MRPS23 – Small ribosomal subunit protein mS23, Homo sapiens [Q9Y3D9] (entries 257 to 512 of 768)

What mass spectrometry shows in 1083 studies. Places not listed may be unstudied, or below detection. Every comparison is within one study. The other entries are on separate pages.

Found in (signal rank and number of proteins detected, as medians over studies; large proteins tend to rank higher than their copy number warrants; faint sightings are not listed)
- SK-N-SH cells: rank 1500 of 3300 (1 study)
- iPSC-derived midbrain dopaminergic neurons: rank 2100 of 6800 (2 studies, 1700 to 2500)
- HPAF-II cells: rank 1500 of 3400 (2 studies, 960 to 2000)
- LS1034 cells: rank 2200 of 7900 (1 study)
- oral squamous cell carcinoma: rank 1700 of 4600 (1 study)
- AC16 cells: rank 2000 of 6500 (2 studies, 1400 to 2700)
- A375R cells: rank 1900 of 5600 (1 study)
- sensorimotor cortex: rank 1400 of 3200 (1 study)
- Caco-2 cells: rank 1800 of 4900 (4 studies, 1100 to 3000)
- HFF-1 cells: rank 1700 of 4700 (4 studies, 940 to 2500)
- transplanted colon organoids: rank 1700 of 4700 (1 study)
- AML cells: rank 2000 of 5800 (4 studies, 900 to 3000)
- jejunal enteroids: rank 2100 of 6700 (1 study)
- SK-N-BE(2)-C cells: rank 1800 of 4700 (1 study)
- brain microvascular endothelial cells: rank 1800 of 4900 (5 studies, 1500 to 2300)
- KG-1 cells: rank 2000 of 6000 (1 study)
- AC16 cells (Homo sapiens with Severe acute respiratory syndrome coronavirus 2): rank 1700 of 4400 (1 study)
- A1847 cells: rank 1700 of 4400 (1 study)
- SKM-1 cells: rank 2000 of 6000 (1 study)
- KM12L4a cells: rank 1900 of 5600 (1 study)
- THP-1 cells: rank 1800 of 5000 (16 studies, middle half 1400 to 2200)
- CD8+ T cells: rank 1400 of 2900 (1 study)
- A549 cells (Homo sapiens with Simian adenovirus Y25 with Severe acute respiratory syndrome coronavirus 2): rank 2100 of 6400 (1 study)
- HK-2 cells (Homo sapiens with Severe acute respiratory syndrome coronavirus 2): rank 1700 of 4300 (1 study)
- HLE-B3 cells: rank 1800 of 4600 (1 study)
- KG-1a cells: rank 2000 of 6000 (1 study)
- dermal lymphatic endothelial cells: rank 1800 of 4600 (1 study)
- THP-1 cells (Homo sapiens with Semliki Forest virus): rank 1800 of 4900 (1 study)
- MDA-MB-468 cells: rank 2100 of 6200 (4 studies, 1700 to 2600)
- MM6 cells: rank 2000 of 5900 (1 study)
- cardiac organoids: rank 1900 of 5200 (2 studies, 1700 to 2100)
- RPMI-8226 cells: rank 1800 of 4900 (3 studies, 730 to 2000)
- NUGC-4 cells: rank 1300 of 2300 (1 study)
- Kasumi-1 cells: rank 1900 of 5200 (2 studies, 1800 to 2100)
- PL-21 cells: rank 2000 of 5700 (1 study)
- epidermis of skin equivalent: rank 1600 of 3700 (1 study)
- OE19 cells: rank 1500 of 3200 (1 study)
- LS180 cells: rank 2800 of 11000 (1 study)
- SK-N-SH cells (Homo sapiens with Japanese encephalitis virus): rank 1500 of 3200 (1 study)
- HPAC cells: rank 2100 of 6100 (1 study)
- AMO-1 cells: rank 1700 of 3900 (2 studies, 1600 to 1700)
- iPSC-derived cardiomyocyte differentiation culture: rank 1800 of 4400 (1 study)
- acute myeloid leukemia cells: rank 1800 of 4300 (1 study)
- A431/CCKBR cells: rank 1600 of 3500 (1 study)
- astrocytes: rank 1700 of 4000 (3 studies, 1500 to 1700)
- H1688 cells: rank 1200 of 2200 (1 study)
- enteroids: rank 2100 of 6300 (1 study)
- naive pluripotent stem cells: rank 1800 of 4300 (1 study)
- MelJuSo cells: rank 1900 of 5000 (2 studies, 1800 to 2100)
- myospheres: rank 1300 of 2500 (1 study)
- H1975 cells: rank 1500 of 3000 (1 study)
- SK-HEP-1 cells: rank 1600 of 3600 (1 study)
- right atrial appendage: rank 1700 of 3900 (1 study)
- CD34+ hematopoietic stem/progenitor cells: rank 2300 of 7000 (1 study)
- RT-112 cells: rank 1400 of 2600 (1 study)
- HUVEC: rank 2200 of 6500 (5 studies, 920 to 2900)
- SK-MEL-28 cells: rank 2300 of 7000 (2 studies, 1600 to 3000)
- A-498 cells: rank 2300 of 7400 (1 study)
- colorectal tumor: rank 1900 of 5100 (4 studies, 1600 to 2400)
- A375 cells: rank 2100 of 6000 (13 studies, middle half 1900 to 2400)
- SK-N-SH cells (Homo sapiens with West Nile virus): rank 1500 of 3200 (1 study)
- HSMM-C3 cells: rank 1700 of 4100 (1 study)
- GP2d cells: rank 2100 of 6200 (1 study)
- keratinocytes: rank 1800 of 4200 (5 studies, 1400 to 2200)
- hepatic progenitor cells: rank 1600 of 3400 (1 study)
- SK-OV-3 cells: rank 1700 of 3900 (5 studies, 410 to 2000)
- MM.1S cells: rank 2100 of 5600 (8 studies, middle half 1200 to 2300)
- LN-229 cells: rank 1500 of 2900 (1 study)
- TT cells: rank 2500 of 8100 (1 study)
- iPSC-derived dopaminergic neurons: rank 2600 of 8800 (1 study)
- A549-ACE2 cells (Homo sapiens with Severe acute respiratory syndrome-related coronavirus): rank 2100 of 5700 (1 study)
- ML-2 cells: rank 2100 of 5800 (1 study)
- esophagus: rank 2100 of 5800 (3 studies, 1800 to 3900)
- left ventricle myocardium: rank 1500 of 2800 (1 study)
- OCI-AML2 cells: rank 2000 of 5200 (2 studies, 1800 to 2200)
- iPSC-derived macrophages: rank 1900 of 4500 (4 studies, 1500 to 4300)
- CHLA-266 cells: rank 1500 of 2700 (1 study)
- kidney endothelial cells: rank 2600 of 8500 (1 study)
- AML blasts: rank 2100 of 5800 (2 studies, 1500 to 2800)
- Huh7 xenograft tumor (Homo sapiens with Mus musculus): rank 1900 of 4400 (1 study)
- cancer-associated fibroblasts: rank 2300 of 6700 (2 studies, 1700 to 2900)
- Expi293F cells: rank 1600 of 3400 (1 study)
- pancreatic cancer cell lines: rank 1700 of 3500 (1 study)
- Burkitt lymphoma tumor: rank 2000 of 4900 (1 study)
- lung endothelial cells: rank 2600 of 8500 (1 study)
- HPNE cells: rank 2000 of 4900 (1 study)
- H4 neuroglioma cells: rank 1700 of 3500 (1 study)
- brain endothelial cells: rank 2600 of 8500 (1 study)
- SW1990 cells: rank 2400 of 7000 (1 study)
- pelvis: rank 2100 of 5400 (1 study)
- DAOY cells: rank 2200 of 5900 (2 studies, 1500 to 2900)
- Capan-2 cells: rank 2000 of 4900 (1 study)
- bronchial epithelial cells: rank 1900 of 4600 (2 studies, 1600 to 2300)
- differentiated neurons: rank 1600 of 3200 (1 study)
- SCC61 cells: rank 1700 of 3300 (1 study)
- bone marrow plasma cells: rank 2000 of 4900 (2 studies, 1100 to 2900)
- MDA-MB-231 cells: rank 2000 of 4700 (33 studies, middle half 1500 to 2300)
- tonsil: rank 1700 of 3600 (2 studies, 1100 to 2300)
- Caki-1 cells: rank 1400 of 2200 (1 study)
- SaOS-2 cells: rank 2400 of 7000 (1 study)
- kidney: rank 1700 of 3600 (6 studies, 1200 to 2200)
- SNU-C5 cells (Homo sapiens with Escherichia coli): rank 2800 of 9100 (1 study)
- kidney tubular epithelial cells: rank 2800 of 9200 (1 study)
- iPSC-derived neurons: rank 2400 of 6800 (6 studies, 1100 to 5000)
- HaCaT cells (Homo sapiens with Human alphaherpesvirus 1): rank 2200 of 5800 (1 study)
- AGS cells: rank 2100 of 5300 (3 studies, 1700 to 2200)
- anterior lens capsule: rank 2200 of 5500 (1 study)
- HepaRG cells: rank 1400 of 2200 (3 studies, 1400 to 1500)
- OMM2.5 cells: rank 1700 of 3400 (1 study)
- H1792 cells: rank 1600 of 2900 (1 study)
- middle temporal gyrus: rank 1700 of 3200 (1 study)
- iPSC-derived midbrain progenitor cells: rank 2400 of 6700 (1 study)
- MO3.13 cells: rank 1700 of 3200 (1 study)
- RS4;11 cells: rank 2200 of 5800 (1 study)
- organotypic epidermis: rank 2400 of 6700 (1 study)
- intestinal organoid monolayers (Homo sapiens with microbial community): rank 2400 of 6300 (1 study)
- OCI-AML5 cells: rank 2300 of 5900 (1 study)
- 1BR3-hTERT cells: rank 2600 of 7400 (1 study)
- diffuse intrinsic pontine glioma cells: rank 1500 of 2600 (1 study)
- SW480 and SW620 cells: rank 1800 of 3700 (1 study)
- iPSC-derived neural cells: rank 2700 of 8300 (1 study)
- RERF-LC-KJ cells: rank 1700 of 3300 (1 study)
- HUVEC-CS cells: rank 2300 of 5900 (1 study)
- H9 embryonic stem cells: rank 2000 of 4600 (1 study)
- Hs 578T cells: rank 2200 of 5600 (2 studies, 2000 to 2500)
- NCI-H929 cells: rank 2800 of 8500 (1 study)
- LS174T cells: rank 2100 of 4700 (2 studies, 1700 to 2400)
- bone marrow mesenchymal stem cells: rank 2200 of 5500 (2 studies, 2000 to 2400)
- kidney tubulointerstitium: rank 2500 of 6800 (1 study)
- U251 cells: rank 2200 of 5400 (3 studies, 1800 to 2200)
- NCH82 cells: rank 1500 of 2600 (1 study)
- SKOV3-IP1 cells: rank 2400 of 6300 (1 study)
- jejunal mucosa: rank 2400 of 6400 (1 study)
- Mono-Mac-6 cells: rank 2300 of 6000 (1 study)
- brain: rank 2400 of 6300 (1 study)
- epithelial cells: rank 1600 of 2900 (1 study)
- myotubes: rank 1800 of 3700 (2 studies, 1400 to 2300)
- gingival fibroblasts (Homo sapiens with Human alphaherpesvirus 1): rank 2200 of 5200 (1 study)
- SNU-C5 cells: rank 2700 of 8000 (1 study)
- jejunal enterocytes: rank 2400 of 6200 (1 study)
- SET-2 cells: rank 2400 of 5900 (1 study)
- exocrine pancreas parenchyma: rank 2400 of 5900 (1 study)
- pancreatic islets: rank 2300 of 5800 (2 studies, 1500 to 3100)
- brown adipocytes: rank 1700 of 3100 (1 study)
- CHME3 cells: rank 1900 of 3800 (1 study)
- patient-derived tumoroids: rank 2500 of 6600 (1 study)
- OCI-AML3 cells: rank 2000 of 4300 (3 studies, 1900 to 2200)
- SNU-423 cells: rank 2500 of 6600 (1 study)
- TIG-3 cells: rank 2500 of 6700 (1 study)
- mammary epithelial and breast cancer cell lines: rank 2000 of 4300 (1 study)
- MKN45 cells: rank 1500 of 2400 (1 study)
- U937 cells: rank 2400 of 5800 (5 studies, 2200 to 3600)
- pancreatic duct-like organoids: rank 2200 of 5200 (2 studies, 2100 to 2400)
- SK-MEL-239 cells: rank 2100 of 4700 (1 study)
- OPM-2 cells: rank 2800 of 8100 (1 study)
- stem cell-derived cerebral organoids: rank 2300 of 5600 (1 study)
- WPMY-1 cells: rank 1700 of 3100 (1 study)
- glioblastoma stem cells: rank 1600 of 2500 (1 study)
- RPE1 cells: rank 1900 of 3800 (4 studies, 1300 to 2200)
- Hep3B2.1-7 cells: rank 2500 of 6600 (1 study)
- MDA-MB-231-LM2 cells: rank 2300 of 5600 (1 study)
- umbilical vein endothelial cells: rank 2400 of 5600 (4 studies, 1700 to 2400)
- melanoma: rank 2700 of 7300 (3 studies, 2000 to 4100)
- U1 cells (Homo sapiens with Human immunodeficiency virus 1): rank 2500 of 6400 (1 study)
- HFF-1 cells (Homo sapiens with Human betaherpesvirus 5): rank 2200 of 5100 (1 study)
- aortic endothelial cells: rank 2500 of 6100 (2 studies, 2200 to 2800)
- HEL92.1.7 cells: rank 2400 of 5800 (1 study)
- MCF7 and T47D cells: rank 2700 of 7400 (1 study)
- pancreas: rank 2500 of 6200 (3 studies, 1800 to 4400)
- iPSC-derived microglia: rank 2600 of 6700 (2 studies, 1400 to 3800)
- hepatocytes: rank 2300 of 5100 (3 studies, 2100 to 2600)
- neuroepithelial stem cells: rank 1800 of 3200 (1 study)
- H4 cells: rank 2300 of 5100 (1 study)
- HBEC3-KT cells: rank 2200 of 4600 (1 study)
- ReN-derived astrocytes: rank 1500 of 2300 (1 study)
- UT-7 cells: rank 2400 of 5900 (1 study)
- dermal fibroblasts: rank 2400 of 5800 (7 studies, 2000 to 3900)
- peripheral blood leukemia cells: rank 2400 of 5600 (3 studies, 2300 to 2500)
- ACH-3P cells: rank 1600 of 2600 (1 study)
- CD4+ CAR-T cells: rank 2300 of 5100 (1 study)
- 143B cells: rank 2200 of 4500 (1 study)
- skeletal muscle: rank 1800 of 3100 (6 studies, 890 to 2300)
- bone marrow mesenchymal stromal cells: rank 2200 of 4800 (2 studies, 1600 to 2900)
- MOLT-4 cells: rank 2400 of 5600 (2 studies)
- WaGa cells (Homo sapiens with Merkel cell polyomavirus): rank 2100 of 4200 (1 study)
- SupT1 cells: rank 1600 of 2300 (1 study)
- lung tumor: rank 2700 of 6800 (2 studies, 2600 to 2700)
- left atrial appendage: rank 1500 of 2200 (1 study)
- colon mucosa: rank 2100 of 4200 (1 study)
- iPS cells: rank 2100 of 4300 (3 studies, 630 to 2500)
- Huh-7 Lunet cells: rank 1700 of 2700 (1 study)
- monocyte-derived macrophages: rank 2500 of 5700 (4 studies, 1700 to 3400)
- H1944 cells: rank 1700 of 2700 (1 study)
- podocytes: rank 1700 of 2700 (2 studies, 1500 to 1900)
- NB4 cells: rank 2300 of 4900 (2 studies)
- medulloblastoma: rank 2900 of 7700 (2 studies, 2100 to 3700)
- internal thoracic artery endothelial cells: rank 1800 of 3000 (1 study)
- bronchoalveolar lavage fluid: rank 2200 of 4600 (1 study)
- BT40 cells: rank 2200 of 4600 (1 study)
- HFFF-TERT fibroblasts (Homo sapiens with Vaccinia virus): rank 2700 of 6900 (2 studies, 2100 to 3400)
- temporal cortex: rank 2400 of 5300 (1 study)
- liver endothelial cells: rank 3000 of 8400 (1 study)
- 451Lu cells: rank 2100 of 4000 (1 study)
- T cells: rank 2100 of 4000 (5 studies, 1200 to 2800)
- germinal vesicle oocytes: rank 2600 of 6000 (1 study)
- trigeminal ganglion: rank 1600 of 2300 (1 study)
- vertebra: rank 2500 of 5700 (1 study)
- NCI-H2030 cells: rank 2500 of 5600 (2 studies, 2000 to 3000)
- endothelial cells: rank 2200 of 4300 (1 study)
- melanoma tumor: rank 1700 of 2700 (1 study)
- LNCaP AI cells: rank 2700 of 6700 (1 study)
- kidney cortex: rank 2300 of 4600 (2 studies, 1900 to 2600)
- pancreatic ductal adenocarcinoma xenograft (Homo sapiens with Mus musculus): rank 1800 of 2800 (1 study)
- osteoblasts: rank 2800 of 7100 (1 study)
- epidermis: rank 1700 of 2600 (1 study)
- DLD-1 cells: rank 2100 of 3800 (9 studies, middle half 1800 to 2300)
- cardiac endothelial cells: rank 3100 of 8400 (1 study)
- bronchial epithelial cells (Homo sapiens with Severe acute respiratory syndrome coronavirus 2): rank 2500 of 5400 (1 study)
- iPSC-derived neuronal cells: rank 2900 of 7600 (1 study)
- blastocyst: rank 2600 of 5800 (1 study)
- T2 cells: rank 2300 of 4700 (1 study)
- breast: rank 2700 of 6600 (2 studies, 2500 to 3000)
- HEL cells: rank 2500 of 5500 (1 study)
- fibroblasts: rank 2800 of 6800 (5 studies, 1100 to 4500)
- A673 cells: rank 2600 of 5900 (2 studies, 2300 to 2900)
- MUTZ-3 cells: rank 2200 of 4200 (1 study)
- mesenchymal stem cells: rank 2400 of 5100 (4 studies, 1300 to 3900)
- hepatic stellate cells: rank 2700 of 6400 (1 study)
- primary hepatocytes: rank 2500 of 5400 (2 studies, 1700 to 3300)
- fibroblasts (Homo sapiens with Human betaherpesvirus 5): rank 2800 of 6900 (1 study)
- peripheral blood AML blasts: rank 2500 of 5500 (1 study)
- ovarian tumor: rank 2900 of 7300 (3 studies, 2700 to 3900)
- placenta barrier model: rank 2900 of 7000 (1 study)
- HFFF-TERT fibroblasts: rank 2800 of 6900 (2 studies, 2100 to 3600)
- dentate gyrus: rank 2400 of 4900 (1 study)
- RC-K8 cells: rank 3000 of 7800 (1 study)
- skeletal muscle fibers: rank 1700 of 2400 (3 studies, 1200 to 1900)
- SW48 cells: rank 2000 of 3400 (1 study)
- LPS141 cells: rank 2800 of 6600 (1 study)
- subcutaneous adipose tissue: rank 2400 of 4800 (2 studies, 2100 to 2700)
- KGN cells: rank 2200 of 4100 (3 studies, 1000 to 2400)
- C-28/I2 cells: rank 2100 of 3800 (1 study)
- HMEC-1 cells: rank 2000 of 3300 (1 study)
- SiHa cells (Homo sapiens with Human papillomavirus type 16): rank 2200 of 3900 (1 study)
- teratoma: rank 2000 of 3400 (1 study)
- Ewing sarcoma xenograft tumors (Homo sapiens with Mus musculus): rank 2600 of 5600 (1 study)
- DKFZ-BT40 cells: rank 2600 of 5600 (1 study)
- coronary artery smooth muscle cells: rank 2100 of 3700 (2 studies, 2100 to 2200)
- NALM-6 cells: rank 3200 of 8100 (1 study)
- mammary xenograft tumor (Homo sapiens with Mus musculus): rank 3200 of 8100 (1 study)
- blood outgrowth endothelial cells: rank 3200 of 8300 (1 study)
- thyroid gland: rank 2300 of 4100 (2 studies, 1800 to 2700)
- cerebral organoids: rank 2800 of 6500 (6 studies, 900 to 3900)
- bronchial epithelial cells (Homo sapiens with Severe acute respiratory syndrome-related coronavirus): rank 2600 of 5400 (1 study)
- lentoid bodies: rank 3300 of 8700 (1 study)
- CD34+ bone marrow cells: rank 2300 of 4100 (1 study)